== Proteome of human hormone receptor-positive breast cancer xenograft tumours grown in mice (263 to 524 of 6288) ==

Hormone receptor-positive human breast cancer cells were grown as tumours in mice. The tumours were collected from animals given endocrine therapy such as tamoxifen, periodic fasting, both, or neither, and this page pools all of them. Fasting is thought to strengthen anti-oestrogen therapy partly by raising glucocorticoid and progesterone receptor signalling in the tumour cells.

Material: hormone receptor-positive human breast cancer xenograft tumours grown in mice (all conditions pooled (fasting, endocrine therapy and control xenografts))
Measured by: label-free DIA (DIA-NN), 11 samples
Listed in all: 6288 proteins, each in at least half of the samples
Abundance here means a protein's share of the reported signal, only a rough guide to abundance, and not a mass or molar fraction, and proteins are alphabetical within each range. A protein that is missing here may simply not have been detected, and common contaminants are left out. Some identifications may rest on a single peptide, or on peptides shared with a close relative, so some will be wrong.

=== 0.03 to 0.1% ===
{"Symbol": "ACTN1", "Name": "Alpha-actinin-1"}
{"Symbol": "ACTR3", "Name": "Actin-related protein 3"}
{"Symbol": "AHCY", "Name": "Adenosylhomocysteinase"}
{"Symbol": "AK2", "Name": "Adenylate kinase 2, mitochondrial"}
{"Symbol": "ALDOC", "Name": "Fructose-bisphosphate aldolase C"}
{"Symbol": "ALYREF", "Name": "THO complex subunit 4"}
{"Symbol": "ANP32B", "Name": "Acidic leucine-rich nuclear phosphoprotein 32 family member B"}
{"Symbol": "APEX1", "Name": "DNA repair nuclease/redox regulator APEX1"}
{"Symbol": "APRT", "Name": "Adenine phosphoribosyltransferase"}
{"Symbol": "ARHGDIA", "Name": "Rho GDP-dissociation inhibitor 1"}
{"Symbol": "ARPC3", "Name": "Actin-related protein 2/3 complex subunit 3"}
{"Symbol": "ARPC5", "Name": "Actin-related protein 2/3 complex subunit 5"}
{"Symbol": "ATIC", "Name": "Bifunctional purine biosynthesis protein ATIC"}
{"Symbol": "ATP5F1D", "Name": "ATP synthase F(1) complex subunit delta, mitochondrial"}
{"Symbol": "ATP5F1E", "Name": "ATP synthase F(1) complex subunit epsilon, mitochondrial"}
{"Symbol": "ATP5ME", "Name": "ATP synthase F(0) complex subunit e, mitochondrial"}
{"Symbol": "ATP5MG", "Name": "ATP synthase F(0) complex subunit g, mitochondrial"}
{"Symbol": "BCAP31", "Name": "B-cell receptor-associated protein 31"}
{"Symbol": "BLVRA", "Name": "Biliverdin reductase A"}
{"Symbol": "CAPN1", "Name": "Calpain-1 catalytic subunit"}
{"Symbol": "CAPZA1", "Name": "F-actin-capping protein subunit alpha-1"}
{"Symbol": "CAPZA2/CAPZA1", "Name": "F-actin-capping protein subunit alpha-2"}
{"Symbol": "CBX3", "Name": "Chromobox protein homolog 3"}
{"Symbol": "CCDC71", "Name": "Coiled-coil domain-containing protein 71"}
{"Symbol": "CCT2", "Name": "T-complex protein 1 subunit beta"}
{"Symbol": "CCT3", "Name": "T-complex protein 1 subunit gamma"}
{"Symbol": "CCT4", "Name": "T-complex protein 1 subunit delta"}
{"Symbol": "CCT7", "Name": "T-complex protein 1 subunit eta"}
{"Symbol": "CDV3", "Name": "Protein CDV3 homolog"}
{"Symbol": "CNDP2", "Name": "Cytosolic non-specific dipeptidase"}
{"Symbol": "COMT", "Name": "Catechol O-methyltransferase"}
{"Symbol": "COPA", "Name": "Coatomer subunit alpha"}
{"Symbol": "CORO1B", "Name": "Coronin-1B"}
{"Symbol": "COX4I1", "Name": "Cytochrome c oxidase subunit 4 isoform 1, mitochondrial"}
{"Symbol": "CS", "Name": "Citrate synthase, mitochondrial"}
{"Symbol": "CSE1L", "Name": "Exportin-2"}
{"Symbol": "CSRP1", "Name": "Cysteine and glycine-rich protein 1"}
{"Symbol": "CTTN", "Name": "Src substrate cortactin"}
{"Symbol": "CYCS", "Name": "Cytochrome c"}
{"Symbol": "DBI", "Name": "Acyl-CoA-binding protein"}
{"Symbol": "DDOST", "Name": "Dolichyl-diphosphooligosaccharide--protein glycosyltransferase 48 kDa subunit"}
{"Symbol": "DDT", "Name": "D-dopachrome decarboxylase"}
{"Symbol": "DDX21", "Name": "Nucleolar RNA helicase 2"}
{"Symbol": "DDX39B", "Name": "Spliceosome RNA helicase DDX39B"}
{"Symbol": "DDX5", "Name": "Probable ATP-dependent RNA helicase DDX5"}
{"Symbol": "DHX9", "Name": "ATP-dependent RNA helicase A"}
{"Symbol": "DLST", "Name": "Dihydrolipoyllysine-residue succinyltransferase component of 2-oxoglutarate dehydrogenase complex, mitochondrial"}
{"Symbol": "DNPH1", "Name": "5-hydroxymethyl-dUMP N-hydrolase"}
{"Symbol": "EEF1B2", "Name": "Elongation factor 1-beta"}
{"Symbol": "EEF1G", "Name": "Elongation factor 1-gamma"}
{"Symbol": "EIF3B", "Name": "Eukaryotic translation initiation factor 3 subunit B"}
{"Symbol": "EIF4B", "Name": "Eukaryotic translation initiation factor 4B"}
{"Symbol": "EIF4H", "Name": "Eukaryotic translation initiation factor 4H"}
{"Symbol": "EMD", "Name": "Emerin"}
{"Symbol": "ENSA/ARPP19", "Name": "Alpha-endosulfine"}
{"Symbol": "EPPK1/PLEC", "Name": "Epiplakin"}
{"Symbol": "ESD", "Name": "S-formylglutathione hydrolase"}
{"Symbol": "ETFA", "Name": "Electron transfer flavoprotein subunit alpha, mitochondrial"}
{"Symbol": "EZR", "Name": "Ezrin"}
{"Symbol": "FAU", "Name": "Ubiquitin-like FUBI-ribosomal protein eS30 fusion protein"}
{"Symbol": "FBP1", "Name": "Fructose-1,6-bisphosphatase 1"}
{"Symbol": "FBXL18", "Name": "F-box/LRR-repeat protein 18"}
{"Symbol": "FKBP1A", "Name": "Peptidyl-prolyl cis-trans isomerase FKBP1A"}
{"Symbol": "FKBP4", "Name": "Peptidyl-prolyl cis-trans isomerase FKBP4"}
{"Symbol": "FMOD", "Name": "Fibromodulin"}
{"Symbol": "FTH1", "Name": "Ferritin heavy chain"}
{"Symbol": "FUBP1", "Name": "Far upstream element-binding protein 1"}
{"Symbol": "GATD3", "Name": "Glutamine amidotransferase-like class 1 domain-containing protein 3, mitochondrial"}
{"Symbol": "GDI2", "Name": "Rab GDP dissociation inhibitor beta"}
{"Symbol": "GLUD1/GLUD2", "Name": "Glutamate dehydrogenase 1, mitochondrial"}
{"Symbol": "GOT2", "Name": "Aspartate aminotransferase, mitochondrial"}
{"Symbol": "GSTO1", "Name": "Glutathione S-transferase omega-1"}
{"Symbol": "H1-2", "Name": "Histone H1.2"}
{"Symbol": "H2BC26", "Name": "Histone H2B type 3-B"}
{"Symbol": "HADHA", "Name": "Trifunctional enzyme subunit alpha, mitochondrial"}
{"Symbol": "HBD/HBB", "Name": "Hemoglobin subunit delta"}
{"Symbol": "HMGB3", "Name": "High mobility group protein B3"}
{"Symbol": "HNRNPAB", "Name": "Heterogeneous nuclear ribonucleoprotein A/B"}
{"Symbol": "HNRNPF", "Name": "Heterogeneous nuclear ribonucleoprotein F"}
{"Symbol": "HNRNPH1/HNRNPH2", "Name": "Heterogeneous nuclear ribonucleoprotein H"}
{"Symbol": "HOOK1", "Name": "Protein Hook homolog 1"}
{"Symbol": "HSD17B10", "Name": "3-hydroxyacyl-CoA dehydrogenase type-2"}
{"Symbol": "HSP90AB4P", "Name": "Putative heat shock protein HSP 90-beta 4"}
{"Symbol": "IDH1/IDH2", "Name": "Isocitrate dehydrogenase [NADP] cytoplasmic"}
{"Symbol": "ITIH4", "Name": "Inter-alpha-trypsin inhibitor heavy chain H4"}
{"Symbol": "KHSRP/FUBP1/FUBP3", "Name": "Far upstream element-binding protein 2"}
{"Symbol": "LCP1/PLS3", "Name": "Plastin-2"}
{"Symbol": "LGALS1", "Name": "Galectin-1"}
{"Symbol": "LRPPRC", "Name": "Leucine-rich PPR motif-containing protein, mitochondrial"}
{"Symbol": "LSM8", "Name": "U6 snRNA-associated Sm-like protein LSm8"}
{"Symbol": "LUM", "Name": "Lumican"}
{"Symbol": "MARCKSL1", "Name": "MARCKS-related protein"}
{"Symbol": "MATR3", "Name": "Matrin-3"}
{"Symbol": "MSH6", "Name": "DNA mismatch repair protein Msh6"}
{"Symbol": "MYH9", "Name": "Myosin-9"}
{"Symbol": "MYL1", "Name": "Myosin light chain 1/3, skeletal muscle isoform"}
{"Symbol": "NASP", "Name": "Nuclear autoantigenic sperm protein"}
{"Symbol": "NCOR1", "Name": "Nuclear receptor corepressor 1"}
{"Symbol": "NEDD8", "Name": "Ubiquitin-like protein NEDD8"}
{"Symbol": "NEFL/NEFM/VIM/…", "Name": "Neurofilament light polypeptide"}
{"Symbol": "NEFM/VIM/DES", "Name": "Neurofilament medium polypeptide"}
{"Symbol": "NONO", "Name": "Non-POU domain-containing octamer-binding protein"}
{"Symbol": "NUTF2", "Name": "Nuclear transport factor 2"}
{"Symbol": "OLA1", "Name": "Obg-like ATPase 1"}
{"Symbol": "P3H1", "Name": "Prolyl 3-hydroxylase 1"}
{"Symbol": "PARK7", "Name": "Parkinson disease protein 7"}
{"Symbol": "PCBD1", "Name": "Pterin-4-alpha-carbinolamine dehydratase"}
{"Symbol": "PCBP2", "Name": "Poly(rC)-binding protein 2"}
{"Symbol": "PDIA4", "Name": "Protein disulfide-isomerase A4"}
{"Symbol": "PFKM/PFKL/PFKP", "Name": "ATP-dependent 6-phosphofructokinase, muscle type"}
{"Symbol": "PFN2", "Name": "Profilin-2"}
{"Symbol": "PGRMC1", "Name": "Membrane-associated progesterone receptor component 1"}
{"Symbol": "PHB2", "Name": "Prohibitin-2"}
{"Symbol": "PIK3C3", "Name": "Phosphatidylinositol 3-kinase catalytic subunit type 3"}
{"Symbol": "PPP2R1A", "Name": "Serine/threonine-protein phosphatase 2A 65 kDa regulatory subunit A alpha isoform"}
{"Symbol": "PRDX5", "Name": "Peroxiredoxin-5, mitochondrial"}
{"Symbol": "PRKCSH", "Name": "Glucosidase 2 subunit beta"}
{"Symbol": "PSIP1/HDGF/HDGFL2/…", "Name": "PC4 and SFRS1-interacting protein"}
{"Symbol": "PSMA4", "Name": "Proteasome subunit alpha type-4"}
{"Symbol": "PSMC4/PSMC1/PSMC5", "Name": "26S proteasome regulatory subunit 6B"}
{"Symbol": "PSME2", "Name": "Proteasome activator complex subunit 2"}
{"Symbol": "PTBP3/PTBP1", "Name": "Polypyrimidine tract-binding protein 3"}
{"Symbol": "PTMA", "Name": "Prothymosin alpha"}
{"Symbol": "RAB1A", "Name": "Ras-related protein Rab-1A"}
{"Symbol": "RAB3D/RAB3A/RAB4A/…", "Name": "Ras-related protein Rab-3D"}
{"Symbol": "RAB7A", "Name": "Ras-related protein Rab-7a"}
{"Symbol": "RAC1", "Name": "Ras-related C3 botulinum toxin substrate 1"}
{"Symbol": "RACK1", "Name": "Small ribosomal subunit protein RACK1"}
{"Symbol": "RAD23B", "Name": "UV excision repair protein RAD23 homolog B"}
{"Symbol": "RAP1B/RAP1A", "Name": "Ras-related protein Rap-1b"}
{"Symbol": "RBBP4/RBBP7", "Name": "Histone-binding protein RBBP4"}
{"Symbol": "RBM3", "Name": "RNA-binding protein 3"}
{"Symbol": "RHOA", "Name": "Transforming protein RhoA"}
{"Symbol": "RNPS1", "Name": "RNA-binding protein with serine-rich domain 1"}
{"Symbol": "RPL14", "Name": "Large ribosomal subunit protein eL14"}
{"Symbol": "RPL17", "Name": "Large ribosomal subunit protein uL22"}
{"Symbol": "RPL18A", "Name": "Large ribosomal subunit protein eL20"}
{"Symbol": "RPL19", "Name": "Large ribosomal subunit protein eL19"}
{"Symbol": "RPL21", "Name": "Large ribosomal subunit protein eL21"}
{"Symbol": "RPL22", "Name": "Large ribosomal subunit protein eL22"}
{"Symbol": "RPL23", "Name": "Large ribosomal subunit protein uL14"}
{"Symbol": "RPL24", "Name": "Large ribosomal subunit protein eL24"}
{"Symbol": "RPL36", "Name": "Large ribosomal subunit protein eL36"}
{"Symbol": "RPL36A/RPL36AL", "Name": "Large ribosomal subunit protein eL42"}
{"Symbol": "RPL37", "Name": "Large ribosomal subunit protein eL37"}
{"Symbol": "RPL39/RPL39P5", "Name": "Large ribosomal subunit protein eL39"}
{"Symbol": "RPL9", "Name": "Large ribosomal subunit protein uL6"}
{"Symbol": "RPLP2", "Name": "Large ribosomal subunit protein P2"}
{"Symbol": "RPS12", "Name": "Small ribosomal subunit protein eS12"}
{"Symbol": "RPS17", "Name": "Small ribosomal subunit protein eS17"}
{"Symbol": "RPS27/RPS27L", "Name": "Small ribosomal subunit protein eS27"}
{"Symbol": "RPS28", "Name": "Small ribosomal subunit protein eS28"}
{"Symbol": "RPS5", "Name": "Small ribosomal subunit protein uS7"}
{"Symbol": "RTCB", "Name": "RNA-splicing ligase RtcB homolog"}
{"Symbol": "S100A13", "Name": "Protein S100-A13"}
{"Symbol": "SAP18", "Name": "Histone deacetylase complex subunit SAP18"}
{"Symbol": "SCP2", "Name": "Sterol carrier protein 2"}
{"Symbol": "SEPTIN9", "Name": "Septin-9"}
{"Symbol": "SERBP1", "Name": "SERPINE1 mRNA-binding protein 1"}
{"Symbol": "SF3B2", "Name": "Splicing factor 3B subunit 2"}
{"Symbol": "SKP1", "Name": "S-phase kinase-associated protein 1"}
{"Symbol": "SLC25A24", "Name": "Mitochondrial adenyl nucleotide antiporter SLC25A24"}
{"Symbol": "SND1", "Name": "Staphylococcal nuclease domain-containing protein 1"}
{"Symbol": "SNRPD1", "Name": "Small nuclear ribonucleoprotein Sm D1"}
{"Symbol": "SNRPD2", "Name": "Small nuclear ribonucleoprotein Sm D2"}
{"Symbol": "SOD1", "Name": "Superoxide dismutase [Cu-Zn]"}
{"Symbol": "SRI", "Name": "Sorcin"}
{"Symbol": "SRP9", "Name": "Signal recognition particle 9 kDa protein"}
{"Symbol": "SRSF6", "Name": "Serine/arginine-rich splicing factor 6"}
{"Symbol": "SRSF7", "Name": "Serine/arginine-rich splicing factor 7"}
{"Symbol": "SSU72", "Name": "RNA polymerase II subunit A C-terminal domain phosphatase SSU72"}
{"Symbol": "STMN1/STMN2", "Name": "Stathmin"}
{"Symbol": "STX12", "Name": "Syntaxin-12"}
{"Symbol": "TAGLN", "Name": "Transgelin"}
{"Symbol": "TNC", "Name": "Tenascin"}
{"Symbol": "TPT1", "Name": "Translationally-controlled tumor protein"}
{"Symbol": "TRAP1", "Name": "Heat shock protein 75 kDa, mitochondrial"}
{"Symbol": "TST", "Name": "Thiosulfate sulfurtransferase"}
{"Symbol": "TUFM", "Name": "Elongation factor Tu, mitochondrial"}
{"Symbol": "TXN", "Name": "Thioredoxin"}
{"Symbol": "TXNL1", "Name": "Thioredoxin-like protein 1"}
{"Symbol": "U2AF1", "Name": "Splicing factor U2AF 35 kDa subunit"}
{"Symbol": "UBE2N", "Name": "Ubiquitin-conjugating enzyme E2 N"}
{"Symbol": "UBE2V1/UBE2V2", "Name": "Ubiquitin-conjugating enzyme E2 variant 1"}
{"Symbol": "VAPB", "Name": "Vesicle-associated membrane protein-associated protein B/C"}
{"Symbol": "VCP", "Name": "Transitional endoplasmic reticulum ATPase"}
{"Symbol": "WTAP", "Name": "Pre-mRNA-splicing regulator WTAP"}
{"Symbol": "XRCC6", "Name": "X-ray repair cross-complementing protein 6"}

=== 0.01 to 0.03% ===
{"Gene": "ACIN1", "Description": "Apoptotic chromatin condensation inducer in the nucleus"}
{"Gene": "ACLY", "Description": "ATP-citrate synthase"}
{"Gene": "ACP1", "Description": "Low molecular weight phosphotyrosine protein phosphatase"}
{"Gene": "ANXA4", "Description": "Annexin A4"}
{"Gene": "ANXA6", "Description": "Annexin A6"}
{"Gene": "APOE", "Description": "Apolipoprotein E"}
{"Gene": "ARF4/ARF5", "Description": "ADP-ribosylation factor 4"}
{"Gene": "ARPC2", "Description": "Actin-related protein 2/3 complex subunit 2"}
{"Gene": "ARPC4", "Description": "Actin-related protein 2/3 complex subunit 4"}
{"Gene": "ATP2A1/ATP2A2", "Description": "Sarcoplasmic/endoplasmic reticulum calcium ATPase 1"}
{"Gene": "ATP5PO", "Description": "ATP synthase peripheral stalk subunit OSCP, mitochondrial"}
{"Gene": "BANF1", "Description": "Barrier-to-autointegration factor"}
{"Gene": "BASP1", "Description": "Brain acid soluble protein 1"}
{"Gene": "BCCIP", "Description": "BRCA2 and CDKN1A-interacting protein"}
{"Gene": "CALU", "Description": "Calumenin"}
{"Gene": "CAPZB", "Description": "F-actin-capping protein subunit beta"}
{"Gene": "CCT5", "Description": "T-complex protein 1 subunit epsilon"}
{"Gene": "CKB", "Description": "Creatine kinase B-type"}
{"Gene": "CLTA", "Description": "Clathrin light chain A"}
{"Gene": "COPG2/COPG1", "Description": "Coatomer subunit gamma-2"}
{"Gene": "COTL1", "Description": "Coactosin-like protein"}
{"Gene": "COX6B1", "Description": "Cytochrome c oxidase subunit 6B1"}
{"Gene": "COX6C", "Description": "Cytochrome c oxidase subunit 6C"}
{"Gene": "CSTB", "Description": "Cystatin-B"}
{"Gene": "DLD", "Description": "Dihydrolipoyl dehydrogenase, mitochondrial"}
{"Gene": "DSTN", "Description": "Destrin"}
{"Gene": "EVPL", "Description": "Envoplakin"}
{"Gene": "FBL", "Description": "rRNA 2'-O-methyltransferase fibrillarin"}
{"Gene": "FBP2/FBP1", "Description": "Fructose-1,6-bisphosphatase isozyme 2"}
{"Gene": "H1-10", "Description": "Histone H1.10"}
{"Gene": "HMGB2", "Description": "High mobility group protein B2"}
{"Gene": "HMGN1", "Description": "Non-histone chromosomal protein HMG-14"}
{"Gene": "HNRNPH3", "Description": "Heterogeneous nuclear ribonucleoprotein H3"}
{"Gene": "IQGAP1", "Description": "Ras GTPase-activating-like protein IQGAP1"}
{"Gene": "JPT1", "Description": "Jupiter microtubule associated homolog 1"}
{"Gene": "JPT2", "Description": "Jupiter microtubule associated homolog 2"}
{"Gene": "LAP3", "Description": "Cytosol aminopeptidase"}
{"Gene": "LRRC59", "Description": "Leucine-rich repeat-containing protein 59"}
{"Gene": "MCCC2", "Description": "Methylcrotonoyl-CoA carboxylase beta chain, mitochondrial"}
{"Gene": "MCM5", "Description": "DNA replication licensing factor MCM5"}
{"Gene": "MCM7", "Description": "DNA replication licensing factor MCM7"}
{"Gene": "NUDC", "Description": "Nuclear migration protein nudC"}
{"Gene": "NUMA1", "Description": "Nuclear mitotic apparatus protein 1"}
{"Gene": "PAFAH1B3", "Description": "Platelet-activating factor acetylhydrolase IB subunit alpha1"}
{"Gene": "PAICS", "Description": "Bifunctional phosphoribosylaminoimidazole carboxylase/phosphoribosylaminoimidazole succinocarboxamide synthetase"}
{"Gene": "PDCD6IP", "Description": "Programmed cell death 6-interacting protein"}
{"Gene": "PFDN2", "Description": "Prefoldin subunit 2"}
{"Gene": "PFKL/PFKP", "Description": "ATP-dependent 6-phosphofructokinase, liver type"}
{"Gene": "PPA1", "Description": "Inorganic pyrophosphatase"}
{"Gene": "PPP1R14B", "Description": "Protein phosphatase 1 regulatory subunit 14B"}
{"Gene": "PRDX4", "Description": "Peroxiredoxin-4"}
{"Gene": "PRPF19", "Description": "Pre-mRNA-processing factor 19"}
{"Gene": "PSMA5", "Description": "Proteasome subunit alpha type-5"}
{"Gene": "PSMA7", "Description": "Proteasome subunit alpha type-7"}
{"Gene": "PSMB5", "Description": "Proteasome subunit beta type-5"}
{"Gene": "PSMB6", "Description": "Proteasome subunit beta type-6"}
{"Gene": "PSMD11", "Description": "26S proteasome non-ATPase regulatory subunit 11"}
{"Gene": "PYGL/PYGB/PYGM", "Description": "Glycogen phosphorylase, liver form"}
{"Gene": "RANBP1", "Description": "Ran-specific GTPase-activating protein"}
{"Gene": "RPN1", "Description": "Dolichyl-diphosphooligosaccharide--protein glycosyltransferase subunit 1"}
{"Gene": "RUVBL1", "Description": "RuvB-like 1"}
{"Gene": "RUVBL2", "Description": "RuvB-like 2"}
{"Gene": "S100A16", "Description": "Protein S100-A16"}
{"Gene": "SERPINH1", "Description": "Serpin H1"}
{"Gene": "SNU13", "Description": "NHP2-like protein 1"}
{"Gene": "SNW1", "Description": "SNW domain-containing protein 1"}
{"Gene": "SRRM2", "Description": "Serine/arginine repetitive matrix protein 2"}
{"Gene": "SSB", "Description": "Lupus La protein"}
{"Gene": "TMPO", "Description": "Lamina-associated polypeptide 2, isoform alpha"}
{"Gene": "TMX1", "Description": "Thioredoxin-related transmembrane protein 1"}
{"Gene": "TRA2B", "Description": "Transformer-2 protein homolog beta"}
{"Gene": "U2AF2", "Description": "Splicing factor U2AF 65 kDa subunit"}
{"Gene": "UPF1", "Description": "Regulator of nonsense transcripts 1"}
{"Gene": "YBX1", "Description": "Y-box-binding protein 1"}